# Plasmodium falciparum E1 ubiquitin-activating enzyme (PF3D7_1225800)

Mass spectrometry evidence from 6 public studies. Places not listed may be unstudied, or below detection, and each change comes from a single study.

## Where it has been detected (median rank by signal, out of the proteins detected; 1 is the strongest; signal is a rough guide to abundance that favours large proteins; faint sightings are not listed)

• stage V gametocytes  no. 200 of 2300 (1 study)
• cultured cells  no. 340 of 3500 (3 studies, 270 to 530)
• asexual blood stage (Plasmodium falciparum with Homo sapiens)  no. 530 of 5900 (1 study)
• cultured cells (Plasmodium falciparum with Homo sapiens)  no. 640 of 2500 (1 study)
• gametocytes  no. 1100 of 4300 (1 study)